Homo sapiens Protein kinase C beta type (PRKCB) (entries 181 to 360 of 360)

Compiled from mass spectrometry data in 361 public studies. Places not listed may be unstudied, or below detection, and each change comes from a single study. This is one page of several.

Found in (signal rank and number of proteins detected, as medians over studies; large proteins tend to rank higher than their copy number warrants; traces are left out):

metastatic pancreatic ductal adenocarcinoma tumor [rank 3300 of 7000 (1 study)]
induced neurons [rank 3500 of 7600 (3 studies, 2600 to 3500)]
breast tumor [rank 3300 of 6700 (1 study)]
liver [rank 3000 of 5600 (5 studies, 2600 to 4000)]
THP-1 macrophages [rank 3100 of 5200 (4 studies, 2200 to 4600)]
K029A cells [rank 3600 of 6600 (1 study)]
liver sinusoidal endothelial cells [rank 3700 of 6800 (1 study)]
iPSC-derived neuronal cells [rank 3900 of 7600 (1 study)]
lentoid bodies [rank 4200 of 8700 (1 study)]
DAOY cells [rank 3800 of 7000 (1 study)]
bile duct [rank 3100 of 4600 (1 study)]
lung tumor [rank 3800 of 6800 (2 studies, 3500 to 4000)]
Flp-In 293 cells [rank 4000 of 7700 (1 study)]
MM.1S cells [rank 3900 of 7100 (2 studies, 2100 to 5700)]
hepatocytes [rank 3400 of 5100 (1 study)]
HFFF-TERT fibroblasts (Homo sapiens with Human betaherpesvirus 5) [rank 4300 of 7800 (1 study)]
colorectal tumor [rank 4800 of 10000 (1 study)]
fibroblasts (Homo sapiens with Human betaherpesvirus 5) [rank 4000 of 6900 (1 study)]
fibroblasts [rank 4100 of 7000 (2 studies, 3500 to 4700)]
HEK293 cells [rank 4600 of 8900 (3 studies, 4200 to 7000)]
THP-1 macrophages (Homo sapiens with Vaccinia virus) [rank 4200 of 7200 (1 study)]
embryoid bodies [rank 4200 of 7200 (1 study)]
LPS141 cells [rank 4100 of 6600 (1 study)]
SIG-M5 cells [rank 3900 of 5800 (1 study)]
KG-1 cells [rank 4000 of 6000 (1 study)]
HEK293T cells [rank 4500 of 7300 (4 studies, 4300 to 5600)]
fibroblasts (Homo sapiens with Murine respirovirus) [rank 4500 of 7300 (1 study)]
induced pluripotent stem cells [rank 4700 of 7700 (4 studies, 4300 to 5400)]
HEK293 Flp-In cells [rank 4900 of 8400 (1 study)]
liver metastasis [rank 4500 of 7000 (1 study)]
retinal pigment epithelium [rank 4600 of 7100 (1 study)]
midbrain organoids [rank 4300 of 6300 (1 study)]
patient-derived tumoroids [rank 4500 of 6600 (1 study)]
lymphoma cell lines [rank 5400 of 9100 (1 study)]
synovial membrane [rank 4700 of 7000 (1 study)]
head and neck squamous cell carcinoma tumor [rank 5800 of 9200 (1 study)]
KCNR cells [rank 5800 of 8700 (1 study)]
SEM cells [rank 5600 of 8100 (1 study)]
iPSC-derived cardiomyocytes [rank 6900 of 11000 (1 study)]

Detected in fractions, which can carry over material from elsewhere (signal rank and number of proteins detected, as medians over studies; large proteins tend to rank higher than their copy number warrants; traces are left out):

brain, sarkosyl-insoluble fraction [rank 33 of 2500 (1 study)]
cerebral cortex, insoluble fraction [rank 48 of 1200 (1 study)]
frontal cortex, sarkosyl-insoluble fraction [rank 71 of 2100 (1 study)]
cerebral cortex, sarkosyl-insoluble fraction [rank 74 of 1800 (1 study)]
Ewing sarcoma xenograft tumors, plasma membrane (Homo sapiens with Mus musculus) [rank 80 of 1800 (1 study)]
angular gyrus, sarkosyl-insoluble fraction [rank 170 of 7500 (1 study)]
B cells, cell surface [rank 52 of 380 (1 study)]
cerebral cortex, synaptoneurosomes [rank 250 of 5400 (1 study)]
B cells, cell surface (Homo sapiens with Human gammaherpesvirus 4) [rank 83 of 410 (1 study)]
retinal pigment epithelium, mitochondria-enriched fraction [rank 270 of 4100 (1 study)]
middle frontal gyrus, membranes [rank 190 of 1700 (1 study)]
angular gyrus, Sarkosyl-soluble fraction [rank 300 of 4000 (1 study)]
frontal cortex, extracellular matrix [rank 140 of 900 (1 study)]
subventricular zone, extracellular matrix [rank 130 of 700 (1 study)]
A3.01 cells, extracellular vesicles [rank 140 of 770 (1 study)]
brain white matter, myelin [rank 350 of 4600 (1 study)]
MDA-MB-231 cells, extracellular vesicles [rank 280 of 2000 (1 study)]
cerebral cortex, microvessels [rank 550 of 6100 (1 study)]
blood plasma, extracellular vesicles [rank 360 of 2500 (3 studies, 240 to 500)]
platelets, extracellular vesicles [rank 220 of 810 (1 study)]
MCF-12F cells, mitochondria [rank 350 of 2100 (1 study)]
spinal cord, insoluble fraction [rank 200 of 690 (1 study)]
neutrophils, cytosol [rank 340 of 1500 (1 study)]
primary NK cells, extracellular vesicles [rank 440 of 1700 (1 study)]
plasma cells, cell surface [rank 640 of 3500 (1 study)]
K562 cells, NP-40-soluble fraction [rank 810 of 5400 (1 study)]
platelets, secretome [rank 490 of 1900 (1 study)]
EBV B lymphoblastoid cells, cell surface [rank 610 of 2700 (1 study)]
spinal cord, synaptoneurosomes [rank 960 of 5500 (1 study)]
K562 cells, lysosomal insoluble fraction [rank 830 of 3600 (1 study)]
Jurkat cells, extracellular vesicles [rank 950 of 4600 (1 study)]
MOLM-14 cells, extracellular vesicles [rank 760 of 2800 (1 study)]
KE-37 cells, centrosomes [rank 880 of 3000 (1 study)]
white matter, extracellular vesicles [rank 990 of 3500 (1 study)]

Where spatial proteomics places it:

cytosol [THP-1 cells]

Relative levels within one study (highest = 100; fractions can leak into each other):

bone cancer cell lines 100, kidney cancer cell lines 73, haematopoietic and lymphoid cancer cell lines 55, autonomic ganglia cancer cell lines 50, down to prostate cancer cell lines 13
Kupffer cells 100, hepatic stellate cells 4, hepatocytes 2, liver sinusoidal endothelial cells 2
EBV B lymphoblastoid cells cell surface 100, REH cells cell surface 21
SD-1 cells 100, SET-2 cells 88, ML-2 cells 88, UT-7 cells 86, down to RS4;11 cells 11
COG-LL-355h cells 100, TMD5 cells 68, PEER cells 61, CCRF-HSB-2 cells 56, down to NALM-6 cells 8
Jurkat cells 100, SK-N-AS cells 38, HEK293T cells 12, CAL-33 cells 5
K562 cells 100, Jurkat cells 32, LPS141 cells 6
MOLM-16 cells 100, K562 cells 58, NOMO-1 cells 37

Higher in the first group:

day 70 vs day 0 of differentiation — human cerebral organoids derived from stem cells — 2.1× (n=4)
day 120 vs day 0 of differentiation — human cerebral organoids derived from stem cells — 1.9× (n=4)
cortical organoids (IDMA medium) vs undifferentiated iPSCs — 10-week cortical organoids differentiated from human induced pluripotent stem cells vs human induced pluripotent stem cells (UCLiOO017-A-1 line) — quantified only in IDMA organoid (n=3)
cortical organoids (BrainPhys medium) vs undifferentiated iPSCs — 10-week cortical organoids differentiated from human induced pluripotent stem cells vs human induced pluripotent stem cells (UCLiOO017-A-1 line) — quantified only in BrainPhys organoid (n=3)
60 days of differentiation vs undifferentiated stem cells — human neocortex-derived neuroepithelial stem cell cultures — 5.9× (n=3)
90 days of differentiation vs undifferentiated stem cells — human neocortex-derived neuroepithelial stem cell cultures — 11× (n=3)
120 days of differentiation vs undifferentiated stem cells — human neocortex-derived neuroepithelial stem cell cultures — 2.3× (n=2)
chronic heat stress 39 °C for 4 days vs 37 °C, Hsp90β knockout — human HEK293T cells — 1.5× (n=3)
14 days on 2D polystyrene vs day 0 — CD34-positive hematopoietic stem cells from mobilized peripheral blood of healthy donors, expanded in vitro — 1.8× (n=4)
14 days on 3D PDMS scaffolds vs day 0 — CD34-positive hematopoietic stem cells from mobilized peripheral blood of healthy donors, expanded in vitro — 1.6× (n=4)
venetoclax-azacitidine resistant subline vs parental — human HL-60 acute myeloid leukemia cells — 1.5× (n=4)
ATRA (10 µM, 72 h) vs no ATRA, wild type — human HL-60 cells — quantified only in WT 72 h ATRA (n=2)
sodium butyrate (0.5 mM, 5 days) vs undifferentiated — human HL-60 clone 15 cells — 2.1× (n=4)
sodium butyrate plus IL-5 (5 days) vs undifferentiated — human HL-60 clone 15 cells — 2.1× (n=4)
Ngn2-induced neurons (18 days) vs hiPSCs — human hiPSC-derived Ngn2-induced neurons vs human hiPSCs — 27× (n=2)
FAM134A/C double knockout vs wild type — day-12 induced neurons derived from human H9 embryonic stem cells — 2.7× (n=3)
FAM134A/B/C triple knockout vs wild type — day-12 induced neurons derived from human H9 embryonic stem cells — 5.8× (n=3)
FAM134A/B/C, TEX264 and CCPG1 quintuple knockout vs wild type — day-12 induced neurons derived from human H9 embryonic stem cells — 7× (n=3)
CCPG1 loss added to FAM134A/B/C and TEX264 quadruple knockout (quintuple vs quadruple knockout) — day-12 induced neurons derived from human H9 embryonic stem cells — 3.7× (n=3)
day 15 vs day 9 of differentiation — human iPSC-derived NGN2-induced glial-free excitatory neurons (igNeurons) differentiated from iPSCs — 2.9× (n=3)
day 40 neurons vs undifferentiated iPSCs — human iPSC-derived NGN2-induced glial-free excitatory neurons (igNeurons) differentiated from iPSCs — 5.5× (n=3)
day 7 of neuronal induction vs undifferentiated iPSCs — human iPSC-derived cells carrying doxycycline-inducible NGN2, cultured feeder-free — 1.7× (n=3)
day 14 of neuronal induction vs undifferentiated iPSCs — human iPSC-derived cells carrying doxycycline-inducible NGN2, cultured feeder-free — 3.7× (n=3)
day 10 of neuronal differentiation vs undifferentiated iPSCs — human KOLF2.1J iPSCs differentiated into neurons in culture — 1.9× (n=5)
day 14 of neuronal differentiation vs undifferentiated iPSCs — human KOLF2.1J iPSCs differentiated into neurons in culture — 2.6× (n=5)
day 21 of neuronal differentiation vs undifferentiated iPSCs — human KOLF2.1J iPSCs differentiated into neurons in culture — 3.9× (n=5)
day 28 of neuronal differentiation vs undifferentiated iPSCs — human KOLF2.1J iPSCs differentiated into neurons in culture — 5.7× (n=5)
ATP6V1E1 knockdown vs non-targeting control — lysosomes isolated by Lyso-IP from human K562 CRISPRi cells (total lysosomal extract) — 1.4× (n=3)
interferon gamma (M1 polarisation) vs M-CSF-only control — surface proteins of human monocyte-derived macrophages differentiated in culture from CD14+ blood monocytes — 1.5× (n=2)
CAF-induced MDSC vs immature dendritic cells — monocyte-derived myeloid cells from healthy human blood donors — 1.5× (n=3)
DOT1L inhibitor vs DMSO — human OCI-Ly8 diffuse large B cell lymphoma cells — 1.9× (n=4)
EZH2 inhibitor vs DMSO — human OCI-Ly8 diffuse large B cell lymphoma cells — 1.6× (n=4)
DOT1L inhibitor plus EZH2 inhibitor vs DMSO — human OCI-Ly8 diffuse large B cell lymphoma cells — 3.1× (n=4)
2 days after wounding vs 1 day after wounding — full-thickness skin biopsies from leg wounds of healthy older adults — 1.7× (n=14)
7 days after wounding vs 1 day after wounding — full-thickness skin biopsies from leg wounds of healthy older adults — 1.4× (n=14)
periprosthetic joint infection vs non-infectious arthroplasty failure — sonicate fluid from arthroplasty components removed at revision surgery from people — 5.2× (n=24)
Semliki Forest virus infection vs mock — human THP-1 cells — 1.6× (n=4)
MVA infection (12 h) vs mock-infected (12 h) — PMA-differentiated human THP-1 macrophages — 1.5× (n=2)
MVA infection with cytosine arabinoside (12 h) vs mock-infected (12 h) — PMA-differentiated human THP-1 macrophages — 1.5× (n=2)
type B3 thymoma vs type A thymoma — human thymus tissue — 2.5× (n=5)
reconditioning with whole blood vs decellularized — tissue-engineered human veins — 2× (n=15)

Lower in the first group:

doxycycline-induced EWSR1-FLI1 knockdown vs untreated — human A673 Ewing sarcoma cells with doxycycline-inducible EWSR1-FLI1 shRNA — 2.9× (n=3)
EBV infection (2 days) vs uninfected — primary B cells isolated from human peripheral blood and cultured — 1.8× (n=3)
EBV infection (4 days) vs uninfected — primary B cells isolated from human peripheral blood and cultured — 2.9× (n=3)
EBV infection (7 days) vs uninfected — primary B cells isolated from human peripheral blood and cultured — 3.2× (n=3)
EBV infection (14 days) vs uninfected — primary B cells isolated from human peripheral blood and cultured — 3.2× (n=3)
EBV infection (28 days) vs uninfected — primary B cells isolated from human peripheral blood and cultured — 4× (n=3)
ARDS vs healthy control — sorted CD14++CD16- classical blood monocytes of adults — 2.7× (n=4)
triple-negative breast tumor vs matched adjacent non-tumor tissue — surgically resected breast tissue from patients with triple-negative breast cancer — 1.6× (n=9)
48 h after BCR stimulation vs before stimulation — primary chronic lymphocytic leukemia B cells from peripheral blood of patients, cultured ex vivo — 1.6× (n=6)
96 h after BCR stimulation vs before stimulation — primary chronic lymphocytic leukemia B cells from peripheral blood of patients, cultured ex vivo — 2.2× (n=6)
embryoid body differentiation vs undifferentiated stem cells — embryoid bodies differentiated from human H9 embryonic stem cells vs human H9 embryonic stem cells — 1.4× (n=3)
embryoid body differentiation vs undifferentiated stem cells — embryoid bodies differentiated from human HS980 embryonic stem cells vs human HS980 embryonic stem cells — 1.8× (n=3)
orthochromatic stage vs polychromatophilic stage — FACS-sorted erythroid cells from in vitro differentiation of human CD34+ hematopoietic stem and progenitor cells — 1.9× (n=4)
doxycycline-induced EWSR1-FLI1 knockdown vs untreated — human EW-22 Ewing sarcoma cells with doxycycline-inducible EWSR1-FLI1 shRNA — 1.6× (n=3)
doxycycline-induced EWSR1-FLI1 knockdown vs untreated — human EW-7 Ewing sarcoma cells with doxycycline-inducible EWSR1-FLI1 shRNA — 2.1× (n=3)
doxycycline-induced SPG7 E409Q vs uninduced (DMSO) — human HEK cells with inducible His-tagged SPG7 — 2.4× (n=5)
day 17 of differentiation vs day 0 — human induced pluripotent stem cells differentiated into keratinocytes in culture — 2.8× (n=5)
day 7 of differentiation vs day 0 iPSCs — human Ff-I01 iPSCs differentiated into hepatocyte-like cells in 2D culture — 3.1× (n=3)
day 9 of differentiation vs day 0 iPSCs — human Ff-I01 iPSCs differentiated into hepatocyte-like cells in 2D culture — 3.9× (n=3)
day 11 of differentiation vs day 0 iPSCs — human Ff-I01 iPSCs differentiated into hepatocyte-like cells in 2D culture — 5.9× (n=3)
day 13 of differentiation vs day 0 iPSCs — human Ff-I01 iPSCs differentiated into hepatocyte-like cells in 2D culture — 7.7× (n=3)
day 21 of differentiation vs day 0 iPSCs — human Ff-I01 iPSCs differentiated into hepatocyte-like cells in 2D culture — 6.2× (n=3)
imatinib-resistant ImR vs parental K562, both drug-free — human K562 chronic myeloid leukemia cells and their imatinib-resistant derivative ImR — 2.2× (n=4)
M1 macrophages vs monocytes — monocyte-derived myeloid cells from healthy human blood donors vs monocytes from healthy human blood donors — 1.8× (n=3)
M2 macrophages vs monocytes — monocyte-derived myeloid cells from healthy human blood donors vs monocytes from healthy human blood donors — 1.9× (n=3)
long-term estrogen-deprived (LTED) cells in their own estrogen-free medium vs parental cells in normal medium — human MCF7 breast cancer cells — quantified only in parental (n=3)
tamoxifen-resistant (TAMR) cells with 4-hydroxytamoxifen vs parental cells in normal medium — human MCF7 breast cancer cells — quantified only in parental (n=3)
doxycycline-induced EWSR1-FLI1 knockdown vs untreated — human MHH-ES-1 Ewing sarcoma cells with doxycycline-inducible EWSR1-FLI1 shRNA — 1.5× (n=3)
KANSL2 overexpression vs empty-vector control — human NCI-H929 multiple myeloma cells — 1.4× (n=4)
day 120 vs day 40 in hSYN1::dTomato+ neurons — hSYN1::dTomato-positive cells FACS-sorted from telencephalic organoids grown from human H9 dual reporter stem cells — 1.7× (n=3)
doxycycline-induced EWSR1-FLI1 knockdown vs untreated — human POE Ewing sarcoma cells with doxycycline-inducible EWSR1-FLI1 shRNA — 1.5× (n=3)
doxycycline-induced EWSR1-FLI1 knockdown vs untreated — human RD-ES Ewing sarcoma cells with doxycycline-inducible EWSR1-FLI1 shRNA — 1.8× (n=3)
48 h after enzymatic dissociation vs undissociated monolayer — human induced pluripotent stem cell-derived retinal pigment epithelium monolayers — 1.3× (n=3)
primary ciliary dyskinesia vs cystic fibrosis before therapy — sputum of adults and adolescents — 2× (n=29)
PMA-differentiated M0 macrophages vs undifferentiated THP-1 monocytes — PMA-differentiated human THP-1 macrophages vs human THP-1 cells — 2.7× (n=3)
prostratin vs untreated — human U1 promonocytic cells latently infected with HIV-1 — 2.3× (n=3)
DON plus prostratin vs untreated — human U1 promonocytic cells latently infected with HIV-1 — 1.4× (n=3)
prostratin vs untreated — human U937 promonocytic cells — 1.5× (n=3)

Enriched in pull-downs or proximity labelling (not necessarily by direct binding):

FLAG-USP19 pull-down vs FLAG-MXRA8 pull-down — anti-FLAG pull-downs from human HEK293T cells — quantified only in USP19 bait (n=4)
EVI1 pull-down vs IgG control — anti-EVI1 RIME pull-downs from human HNT34 cells — quantified only in EVI1 pull-down (n=2)
StcE E447D pull-down vs unenriched lysate — StcE E447D mucin pull-downs from human K562 leukemia cell lysate vs human K562 leukemia cell lysate — 6.9× (n=3)
3D spheres enriched for cancer stem cells vs adherent 2D culture — primary high-grade serous ovarian cancer cells derived from patient ascites and cultured ex vivo — 2.2× (n=10)
APEX2-ULK1-K46I vs APEX2 alone, both tethered to mitochondria — APEX2 proximity-labelling streptavidin pull-downs from human U2OS Flp-In T-REx cells expressing mitochondria-anchored FRB-FIS1 — 3× (n=3)

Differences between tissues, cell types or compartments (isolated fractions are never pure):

nucleus vs cytosol, resting cells — Homo sapiens CD4+ T cells — 5.4× lower (n=3)
membrane/organelle fraction vs cytosol, resting cells — Homo sapiens CD4+ T cells — 4.8× lower (n=3)
CD8+ T cells vs B cells — Homo sapiens — 3.6× lower (n=4)
30,000 g pellet vs 10,000 g pellet — extracellular vesicles from conditioned medium of human Jurkat cells — 2.4× higher (n=3)
100,000 g pellet vs 10,000 g pellet — extracellular vesicles from conditioned medium of human Jurkat cells — 3.8× higher (n=3)
CD44-negative GLAST-negative oligodendrocyte-like cells vs CD44-positive GLAST-positive astrocyte-like cells — sorted cells of the IDH1-mutant astrocytoma-derived line LGG275 after growth factor withdrawal — 4× lower (n=3)
low-density vs normal-density neutrophils, both from G-CSF-treated donors — Homo sapiens — 2.7× lower (n=6)
purified myelin vs white matter homogenate — Homo sapiens white matter — 2.7× higher (n=2)

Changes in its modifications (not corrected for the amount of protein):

S311 phosphorylation (P05771): SCF (30 min) vs untreated — human skin-derived mast cells cultured from skin — 3.5× higher (n=3)
S311 phosphorylation (P05771): SCF (30 min) vs untreated — human skin-derived mast cells cultured from foreskin tissue — 3.5× higher (n=3)
T642 phosphorylation (P05771): CRP-XL (10 µg/ml, 5 min) vs resting — washed blood platelets from healthy adult volunteers — 1.4× lower (n=5)
T642 phosphorylation (P05771): SCF (30 min) vs untreated — human skin-derived mast cells cultured from skin — 2× lower (n=3)
T642 phosphorylation (P05771): SCF (30 min) vs untreated — human skin-derived mast cells cultured from foreskin tissue — 2× lower (n=3)
Y195 phosphotyrosine (P05771): CRP-XL (10 µg/ml, 5 min) vs resting — washed blood platelets from healthy adult volunteers — 1.7× lower (n=5)